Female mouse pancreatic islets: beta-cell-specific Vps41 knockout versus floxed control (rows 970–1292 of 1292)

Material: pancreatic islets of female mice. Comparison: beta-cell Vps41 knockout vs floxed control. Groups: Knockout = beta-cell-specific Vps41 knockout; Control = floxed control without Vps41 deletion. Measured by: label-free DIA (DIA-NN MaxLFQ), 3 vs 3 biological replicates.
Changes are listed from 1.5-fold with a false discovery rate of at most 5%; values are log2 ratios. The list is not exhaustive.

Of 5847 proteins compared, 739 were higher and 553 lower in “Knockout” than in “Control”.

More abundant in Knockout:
* Tmlhe, Trimethyllysine dioxygenase, mitochondrial [+0.9]
* Ftl1, Ferritin light chain 1 [+0.9]
* Clcn5, H(+)/Cl(-) exchange transporter 5 [+0.9]
* Tstd3, Thiosulfate sulfurtransferase/rhodanese-like domain-containing protein 3 [+0.9]
* Rnf141, RING finger protein 141 [+0.9]
* Coro7, Coronin-7 [+0.9]
* Dync2li1, Cytoplasmic dynein 2 light intermediate chain 1 [+0.9]
* Rufy2, RUN and FYVE domain-containing protein 2 [+0.9]
* Pon3, Serum paraoxonase/lactonase 3 [+0.9]
* Nubp2, Cytosolic Fe-S cluster assembly factor NUBP2 [+0.9]
* Impact, Protein IMPACT [+0.9]
* Vamp7, Vesicle-associated membrane protein 7 [+0.9]
* Ids, Iduronate 2-sulfatase [+0.9]
* Tecpr1, Tectonin beta-propeller repeat-containing protein 1 [+0.8]
* Gclc, Glutamate--cysteine ligase catalytic subunit [+0.8]
* Ano6, Anoctamin-6 [+0.8]
* Hspa9, Stress-70 protein, mitochondrial [+0.8]
* Tbc1d15, TBC1 domain family member 15 [+0.8]
* Gde1, Glycerophosphodiester phosphodiesterase 1 [+0.8]
* Lrpap1, Alpha-2-macroglobulin receptor-associated protein [+0.8]
* Sdsl, Serine dehydratase-like [+0.8]
* Rragd/Rragc, Ras-related GTP-binding protein D [+0.8]
* C9orf72, C9orf72, member of C9orf72-SMCR8 complex [+0.8]
* Mapda, N6-Methyl-AMP deaminase [+0.8]
* Bloc1s2, Biogenesis of lysosome-related organelles complex 1 subunit 2 [+0.8]
* Dab2ip, Disabled homolog 2-interacting protein [+0.8]
* Paox, Peroxisomal N(1)-acetyl-spermine/spermidine oxidase [+0.8]
* Cavin3, Caveolae-associated protein 3 [+0.8]
* Acaa2, 3-ketoacyl-CoA thiolase, mitochondrial [+0.8]
* Acaa1a, 3-ketoacyl-CoA thiolase A, peroxisomal [+0.8]
* Stn1, CST complex subunit STN1 [+0.8]
* Asap1, Arf-GAP with SH3 domain, ANK repeat and PH domain-containing protein 1 [+0.8]
* Cd81, CD81 antigen [+0.8]
* Cyp4v2, Cytochrome P450 4V2 [+0.8]
* Gns, N-acetylglucosamine-6-sulfatase [+0.8]
* Gnptg, N-acetylglucosamine-1-phosphotransferase subunit gamma [+0.8]
* Tppp3, Tubulin polymerization-promoting protein family member 3 [+0.8]
* Dph1, 2-(3-amino-3-carboxypropyl)histidine synthase subunit 1 [+0.8]
* Nudt7, Peroxisomal coenzyme A diphosphatase NUDT7 [+0.8]
* Me2, NAD-dependent malic enzyme, mitochondrial [+0.8]
* Acot11, Acyl-coenzyme A thioesterase 11 [+0.8]
* Reep6, Receptor expression-enhancing protein 6 [+0.8]
* Oat, Ornithine aminotransferase, mitochondrial [+0.8]
* Rtl8b, CAAX box 1 homolog A (Human) [+0.8]
* G6pc2, Glucose-6-phosphatase 2 [+0.8]
* Stx12, Syntaxin-12 [+0.8]
* Tom1l1, TOM1-like protein 1 [+0.8]
* Mpi, Mannose-6-phosphate isomerase [+0.8]
* Kank3, KN motif and ankyrin repeat domain-containing protein 3 [+0.8]
* Pikfyve, 1-phosphatidylinositol 3-phosphate 5-kinase [+0.8]
* Map4, Microtubule-associated protein 4 [+0.8]
* Efemp2, EGF-containing fibulin-like extracellular matrix protein 2 [+0.8]
* Atl1, Atlastin-1 [+0.8]
* Ptrhd1, Putative peptidyl-tRNA hydrolase PTRHD1 [+0.8]
* Rbks, Ribokinase [+0.8]
* Fahd1, Oxaloacetate tautomerase FAHD1, mitochondrial [+0.8]
* Ppcs, Phosphopantothenate--cysteine ligase [+0.8]
* Fam177a1, Protein FAM177A1 [+0.8]
* Lamp2, Lysosome-associated membrane glycoprotein 2 [+0.8]
* Hsd17b4, Peroxisomal multifunctional enzyme type 2 [+0.8]
* Gfus, GDP-L-fucose synthase [+0.8]
* Kyat1, Kynurenine--oxoglutarate transaminase 1 [+0.8]
* Paics, Bifunctional phosphoribosylaminoimidazole carboxylase/phosphoribosylaminoimidazole succinocarboxamide synthetase [+0.8]
* Vip, VIP peptides [+0.8]
* Prcp, Lysosomal Pro-X carboxypeptidase [+0.8]
* Slc30a5, Proton-coupled zinc antiporter SLC30A5 [+0.8]
* Slc12a2, Solute carrier family 12 member 2 [+0.8]
* Plp2, Proteolipid protein 2 [+0.8]
* Epdr1, Mammalian ependymin-related protein 1 [+0.8]
* Ppm1f, Protein phosphatase 1F [+0.8]
* Cavin1, Caveolae-associated protein 1 [+0.8]
* Snx16, Sorting nexin-16 [+0.8]
* Atp6ap2, Renin receptor [+0.8]
* Ikbkb, Inhibitor of nuclear factor kappa-B kinase subunit beta [+0.8]
* Dnaja4, DnaJ homolog subfamily A member 4 [+0.8]
* Dnajc7, DnaJ homolog subfamily C member 7 [+0.8]
* Tapbp, Tapasin [+0.8]
* Slc44a2, Choline transporter-like protein 2 [+0.8]
* Igtp, Immunity-related GTPase family M protein 3 [+0.8]
* Alg1, Chitobiosyldiphosphodolichol beta-mannosyltransferase [+0.8]
* Rabggtb, Geranylgeranyl transferase type-2 subunit beta [+0.8]
* Hspb1, Heat shock protein beta-1 [+0.8]
* Cpt1a, Carnitine O-palmitoyltransferase 1, liver isoform [+0.8]
* Hk1, Hexokinase-1 [+0.8]
* Tap1, Antigen peptide transporter 1 [+0.8]
* Inpp5f, Phosphatidylinositide phosphatase SAC2 [+0.7]
* Mthfr, Methylenetetrahydrofolate reductase (NADPH) [+0.7]
* Amacr, Alpha-methylacyl-CoA racemase [+0.7]
* Myadm, Myeloid-associated differentiation marker [+0.7]
* Pepd, Xaa-Pro dipeptidase [+0.7]
* Dbi, Acyl-CoA-binding protein [+0.7]
* Snap91, Clathrin coat assembly protein AP180 [+0.7]
* Bri3bp, BRI3-binding protein [+0.7]
* Eno1, Alpha-enolase [+0.7]
* Tbc1d9b, TBC1 domain family member 9B [+0.7]
* Myl12a, Myosin, light chain 12A, regulatory, non-sarcomeric [+0.7]
* Ormdl3, ORM1-like protein 3 [+0.7]
* Msrb2, Methionine-R-sulfoxide reductase B2, mitochondrial [+0.7]
* Poglut3, Protein O-glucosyltransferase 3 [+0.7]
* Camk1d/Camk1, Calcium/calmodulin-dependent protein kinase type 1D [+0.7]
* Dnajb12, DnaJ homolog subfamily B member 12 [+0.7]
* Pnp, Purine nucleoside phosphorylase [+0.7]
* Nucb1, Nucleobindin-1 [+0.7]
* Crip2, Cysteine-rich protein 2 [+0.7]
* Anks1a, Ankyrin repeat and SAM domain-containing protein 1A [+0.7]
* Fbxl2, F-box/LRR-repeat protein 2 [+0.7]
* Th, Tyrosine 3-monooxygenase [+0.7]
* Naga, Alpha-N-acetylgalactosaminidase [+0.7]
* Fig4, Polyphosphoinositide phosphatase [+0.7]
* Lrp11, Low-density lipoprotein receptor-related protein 11 [+0.7]
* Mettl27, Methyltransferase-like 27 [+0.7]
* Plec, Plectin [+0.7]
* Ide, Insulin-degrading enzyme [+0.7]
* Lactb, Serine beta-lactamase-like protein LACTB, mitochondrial [+0.7]
* Tmem9b, Transmembrane protein 9B [+0.7]
* Tbc1d7, TBC1 domain family member 7 [+0.7]
* Wipi1, WD repeat domain phosphoinositide-interacting protein 1 [+0.7]
* Ubr2, E3 ubiquitin-protein ligase UBR2 [+0.7]
* Ap1g2, AP-1 complex subunit gamma-like 2 [+0.7]
* Selenot, Thioredoxin reductase-like selenoprotein T [+0.7]
* Ide, Insulin-degrading enzyme [+0.7]
* Rab7a, Ras-related protein Rab-7a [+0.7]
* Timm8b, Mitochondrial import inner membrane translocase subunit Tim8 B [+0.7]
* Tpm4, Tropomyosin alpha-4 chain [+0.7]
* Pctp, Phosphatidylcholine transfer protein [+0.7]
* Tap2, Antigen peptide transporter 2 [+0.7]
* Bcat2, Branched-chain-amino-acid aminotransferase, mitochondrial [+0.7]
* Vti1b, Vesicle transport through interaction with t-SNAREs homolog 1B [+0.7]
* Apeh, Acylamino-acid-releasing enzyme [+0.7]
* Sgpl1, Sphingosine-1-phosphate lyase 1 [+0.7]
* Man1b1, Endoplasmic reticulum mannosyl-oligosaccharide 1,2-alpha-mannosidase [+0.7]
* Gng2, Guanine nucleotide-binding protein G(I)/G(S)/G(O) subunit gamma-2 [+0.7]
* Dock6, Dedicator of cytokinesis protein 6 [+0.7]
* Taco1, Translational activator of cytochrome c oxidase 1 [+0.7]
* Ppp2r1b, Serine/threonine-protein phosphatase 2A 65 kDa regulatory subunit A beta isoform [+0.7]
* Commd6, COMM domain-containing protein 6 [+0.7]
* Npc2, NPC intracellular cholesterol transporter 2 [+0.7]
* Aldh7a1, Alpha-aminoadipic semialdehyde dehydrogenase [+0.7]
* Sorbs1, Sorbin and SH3 domain-containing protein 1 [+0.7]
* Bag2, BAG family molecular chaperone regulator 2 [+0.7]
* Eps15, Epidermal growth factor receptor substrate 15 [+0.7]
* Bcam, Basal cell adhesion molecule [+0.7]
* Coasy, Bifunctional coenzyme A synthase [+0.7]
* Tacc2, Transforming acidic coiled-coil-containing protein 2 [+0.7]
* Mgat1, Alpha-1,3-mannosyl-glycoprotein 2-beta-N-acetylglucosaminyltransferase [+0.7]
* Col6a6, Collagen alpha-6(VI) chain [+0.7]
* Derl1, Derlin-1 [+0.7]
* Dpp7, Dipeptidyl peptidase 2 [+0.7]
* Rheb, GTP-binding protein Rheb [+0.7]
* Stam, Signal transducing adapter molecule 1 [+0.7]
* Alg5, Dolichyl-phosphate beta-glucosyltransferase [+0.7]
* Adpgk, ADP-dependent glucokinase [+0.7]
* Ca8, Carbonic anhydrase-related protein [+0.7]
* Dap3, Small ribosomal subunit protein mS29 [+0.7]
* Glb1, Beta-galactosidase [+0.7]
* Prdx1, Peroxiredoxin-1 [+0.7]
* Tsc2, Tuberin [+0.7]
* Ada, Adenosine deaminase [+0.7]
* Qsox2, Sulfhydryl oxidase 2 [+0.7]
* Slc7a8, Large neutral amino acids transporter small subunit 2 [+0.7]
* Rap1gds1, Rap1 GTPase-GDP dissociation stimulator 1 [+0.7]
* Rabggta, Geranylgeranyl transferase type-2 subunit alpha [+0.7]
* Colgalt1, Procollagen galactosyltransferase 1 [+0.7]
* Nrbp1, Nuclear receptor-binding protein [+0.7]
* Pttg1ip, Pituitary tumor-transforming gene 1 protein-interacting protein [+0.7]
* Hsph1, Heat shock protein 105 kDa [+0.7]
* Hspa8, Heat shock cognate 71 kDa protein [+0.7]
* Glb1l2, Beta-galactosidase-1-like protein 2 [+0.7]
* Psmb5, Proteasome subunit beta type-5 [+0.7]
* Mtco1, Cytochrome c oxidase subunit 1 [+0.7]
* Trap1, Heat shock protein 75 kDa, mitochondrial [+0.7]
* Pgrmc1, Membrane-associated progesterone receptor component 1 [+0.7]
* Ap1s1, AP-1 complex subunit sigma-1A [+0.7]
* Snx17, Sorting nexin-17 [+0.7]
* Lamtor2, Ragulator complex protein LAMTOR2 [+0.7]
* Atp6v0c, V-type proton ATPase 16 kDa proteolipid subunit c [+0.7]
* Ncstn, Nicastrin [+0.7]
* Psmb6, Proteasome subunit beta type-6 [+0.7]
* Spryd4, SPRY domain-containing protein 4 [+0.7]
* Myl12b/Myl9, Myosin regulatory light chain 12B [+0.7]
* Chka, Choline kinase alpha [+0.7]
* Anxa3, Annexin A3 [+0.7]
* Rdh14, Retinol dehydrogenase 14 [+0.6]
* Atp6v1h, V-type proton ATPase subunit H [+0.6]
* Mvk, Mevalonate kinase [+0.6]
* Rap2b, Ras-related protein Rap-2b [+0.6]
* Washc4, WASH complex subunit 4 [+0.6]
* Cd38, ADP-ribosyl cyclase/cyclic ADP-ribose hydrolase 1 [+0.6]
* Pitrm1, Presequence protease, mitochondrial [+0.6]
* Agl, Amylo-1,6-glucosidase, 4-alpha-glucanotransferase [+0.6]
* Mpdu1, Mannose-P-dolichol utilization defect 1 protein [+0.6]
* Pfkm, ATP-dependent 6-phosphofructokinase, muscle type [+0.6]
* Clcn3, H(+)/Cl(-) exchange transporter 3 [+0.6]
* Mdh1, Malate dehydrogenase, cytoplasmic [+0.6]
* Rab14, Ras-related protein Rab-14 [+0.6]
* Spock1, Testican-1 [+0.6]
* Bbs2, BBSome complex member BBS2 [+0.6]
* Atp6v1d, V-type proton ATPase subunit D [+0.6]
* Cystm1, Cysteine-rich and transmembrane domain-containing protein 1 [+0.6]
* Nagpa, N-acetylglucosamine-1-phosphodiester alpha-N-acetylglucosaminidase [+0.6]
* Gfm1, Elongation factor G, mitochondrial [+0.6]
* Rragc, Ras-related GTP-binding protein C [+0.6]
* Chuk, Inhibitor of nuclear factor kappa-B kinase subunit alpha [+0.6]
* Hspa12b, Heat shock 70 kDa protein 12B [+0.6]
* Mtco2, Cytochrome c oxidase subunit 2 [+0.6]
* Psmd10, 26S proteasome non-ATPase regulatory subunit 10 [+0.6]
* Gstt1, Glutathione S-transferase theta-1 [+0.6]
* Trappc2l, Trafficking protein particle complex subunit 2-like protein [+0.6]
* Galc, Galactocerebrosidase [+0.6]
* Dennd11, DENN domain-containing protein 11 [+0.6]
* Serpinb6, Serpin B6 [+0.6]
* Sun2, SUN domain-containing protein 2 [+0.6]
* Cstb, Cystatin-B [+0.6]
* Nit2, Omega-amidase NIT2 [+0.6]
* Sirt2, NAD-dependent protein deacetylase sirtuin-2 [+0.6]
* Sptlc1, Serine palmitoyltransferase 1 [+0.6]
* Slc25a13, Electrogenic aspartate/glutamate antiporter SLC25A13, mitochondrial [+0.6]
* Q8WUR0, Protein C19orf12 homolog [+0.6]
* Odr4, Protein odr-4 homolog [+0.6]
* Rab6b, Ras-related protein Rab-6B [+0.6]
* Nt5c2, Cytosolic purine 5'-nucleotidase [+0.6]
* Abhd11, sn-1-specific diacylglycerol lipase ABHD11 [+0.6]
* St3gal6, Type 2 lactosamine alpha-2,3-sialyltransferase [+0.6]
* Vcl, Vinculin [+0.6]
* Snx18, Sorting nexin-18 [+0.6]
* Ranbp6, Ran-binding protein 6 [+0.6]
* Sec24a, Protein transport protein Sec24A [+0.6]
* Abcb9, ABC-type oligopeptide transporter ABCB9 [+0.6]
* Tmf1, TATA element modulatory factor [+0.6]
* Rab18, Ras-related protein Rab-18 [+0.6]
* Nceh1, Neutral cholesterol ester hydrolase 1 [+0.6]
* Tsc1, Hamartin [+0.6]
* Hras, GTPase HRas [+0.6]
* Rab11b, Ras-related protein Rab-11B [+0.6]
* Atp6v1b2, V-type proton ATPase subunit B, brain isoform [+0.6]
* Adam10, Disintegrin and metalloproteinase domain-containing protein 10 [+0.6]
* Trappc9, Trafficking protein particle complex subunit 9 [+0.6]
* Nme1, Nucleoside diphosphate kinase A [+0.6]
* Mapkapk2, MAP kinase-activated protein kinase 2 [+0.6]
* Nhlrc3, NHL repeat-containing protein 3 [+0.6]
* Gpx1, Glutathione peroxidase 1 [+0.6]
* Arsa, Arylsulfatase A [+0.6]
* Wdr91, WD repeat-containing protein 91 [+0.6]
* Ist1, IST1 homolog [+0.6]
* Bsdc1, BSD domain-containing protein 1 [+0.6]
* Nat2, Arylamine N-acetyltransferase 2 [+0.6]
* Dcaf7, DDB1- and CUL4-associated factor 7 [+0.6]
* Mrpl11, Large ribosomal subunit protein uL11m [+0.6]
* Rab21, Ras-related protein Rab-21 [+0.6]

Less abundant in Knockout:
* U2surp, U2 snRNP-associated SURP motif-containing protein [-0.6]
* Uaca, Uveal autoantigen with coiled-coil domains and ankyrin repeats [-0.6]
* Elavl4, ELAV-like protein 4 [-0.6]
* Nfyc, Nuclear transcription factor Y subunit gamma [-0.6]
* Wipf2, WAS/WASL-interacting protein family member 2 [-0.6]
* Zfr, Zinc finger RNA-binding protein [-0.6]
* Morf4l1, Mortality factor 4-like protein 1 [-0.6]
* Fip1l1, Pre-mRNA 3'-end-processing factor FIP1 [-0.6]
* Slc4a10, Sodium-driven chloride bicarbonate exchanger [-0.6]
* Brd2, Bromodomain-containing protein 2 [-0.6]
* Rad21, Double-strand-break repair protein rad21 homolog [-0.6]
* Gtf3c5, General transcription factor 3C polypeptide 5 [-0.6]
* Map7d2, MAP7 domain-containing protein 2 [-0.6]
* Ranbp3, Ran-binding protein 3 [-0.6]
* H1-0, Histone H1.0 [-0.6]
* Lsm8, U6 snRNA-associated Sm-like protein LSm8 [-0.6]
* Gtf3c3, General transcription factor IIIC, polypeptide 3 [-0.6]
* Pcbd2, Pterin-4-alpha-carbinolamine dehydratase 2 [-0.6]
* Stx1a, Syntaxin-1A [-0.6]
* Tbl1x, F-box-like/WD repeat-containing protein TBL1X [-0.6]
* Snrpa1, U2 small nuclear ribonucleoprotein A' [-0.6]
* Prpf4, U4/U6 small nuclear ribonucleoprotein Prp4 [-0.6]
* Sart3, Spliceosome associated factor 3, U4/U6 recycling protein [-0.6]
* Coq8a, Atypical kinase COQ8A, mitochondrial [-0.6]
* Cwf19l1, CWF19-like protein 1 [-0.6]
* Sart1, U4/U6.U5 tri-snRNP-associated protein 1 [-0.6]
* Wdr5, WD repeat-containing protein 5 [-0.6]
* Zmynd8, Zinc finger, MYND-type-containing 8 [-0.6]
* Fus, RNA-binding protein FUS [-0.6]
* Khsrp, Far upstream element-binding protein 2 [-0.6]
* Mettl1, tRNA (guanine-N(7)-)-methyltransferase [-0.6]
* Erh, Enhancer of rudimentary homolog [-0.6]
* Hnrnpr, Heterogeneous nuclear ribonucleoprotein R [-0.6]
* Toe1, Target of EGR1 protein 1 [-0.6]
* Fam169a, Soluble lamin-associated protein of 75 kDa [-0.6]
* Srrt, Serrate RNA effector molecule homolog [-0.6]
* Akap8l, A-kinase anchor protein 8-like [-0.6]
* Ddx46, Probable ATP-dependent RNA helicase DDX46 [-0.6]
* Septin5, Septin-5 [-0.6]
* Znf638, Zinc finger protein 638 [-0.6]
* Dpf2, Zinc finger protein ubi-d4 [-0.6]
* Prps1l1, Phosphoribosyl pyrophosphate synthetase 1-like 1 [-0.6]
* Wbp11, WW domain-binding protein 11 [-0.6]
* Akr1c19, Aldo-keto reductase family 1, member C19 [-0.6]
* Cmas, N-acylneuraminate cytidylyltransferase [-0.6]
* Hnrnph1, Heterogeneous nuclear ribonucleoprotein H [-0.6]
* Gnai2, Guanine nucleotide-binding protein G(i) subunit alpha-2 [-0.6]
* Ccar1, Cell division cycle and apoptosis regulator protein 1 [-0.6]
* Cpeb4/Cpeb3, Cytoplasmic polyadenylation element-binding protein 4 [-0.6]
* Hnrnpul1, Heterogeneous nuclear ribonucleoprotein U-like protein 1 [-0.6]
* Rbmx, RNA-binding motif protein, X chromosome [-0.6]
* Hmgb1, High mobility group protein B1 [-0.6]
* Api5, Apoptosis inhibitor 5 [-0.6]
* Rfk, Riboflavin kinase [-0.6]
* Fubp3, Far upstream element (FUSE)-binding protein 3 [-0.6]
* Hnrnpul2, Heterogeneous nuclear ribonucleoprotein U-like protein 2 [-0.6]
* Sf1, Splicing factor 1 [-0.6]
* Rbm17, Splicing factor 45 [-0.6]
* Son, Protein SON [-0.6]
* Suox, Sulfite oxidase, mitochondrial [-0.6]
* Prdx6, Peroxiredoxin-6 [-0.6]
* Scrn3, Secernin-3 [-0.6]
* Exosc2, Exosome complex component RRP4 [-0.6]
* Kat7, Histone acetyltransferase KAT7 [-0.6]
* Sfr1, Swi5-dependent recombination DNA repair protein 1 homolog [-0.6]
* Smarcc1/Smarcc2, SWI/SNF complex subunit SMARCC1 [-0.6]
* Pcnp, PEST proteolytic signal-containing nuclear protein [-0.6]
* Supt4h1a/Supt4h1b, Transcription elongation factor SPT4-A [-0.6]
* Nrm, Nurim [-0.6]
* Smc3, Structural maintenance of chromosomes protein 3 [-0.6]
* Nop56, Nucleolar protein 56 [-0.6]
* Trip11, Thyroid hormone receptor interactor 11 [-0.6]
* Slain2, SLAIN motif-containing protein 2 [-0.6]
* Alyref, THO complex subunit 4 [-0.6]